# Human cytomegalovirus CVC2 – Capsid vertex component 2 [Q6SW65]

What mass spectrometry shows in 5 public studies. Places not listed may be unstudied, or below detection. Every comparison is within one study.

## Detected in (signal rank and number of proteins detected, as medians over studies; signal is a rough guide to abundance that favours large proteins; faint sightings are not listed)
HFFF2 cells (Homo sapiens with Human betaherpesvirus 5) — #1900 of 6800 (1 study)
HFFF-TERT fibroblasts (Homo sapiens with Human betaherpesvirus 5) — #2500 of 7800 (1 study)
fibroblasts (Homo sapiens with human cytomegalovirus) — #4200 of 6600 (1 study)

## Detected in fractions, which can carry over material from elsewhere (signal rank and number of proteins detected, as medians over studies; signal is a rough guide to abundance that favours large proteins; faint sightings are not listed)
virions (Human betaherpesvirus 5 with Homo sapiens) — #66 of 2300 (2 studies, 43 to 90)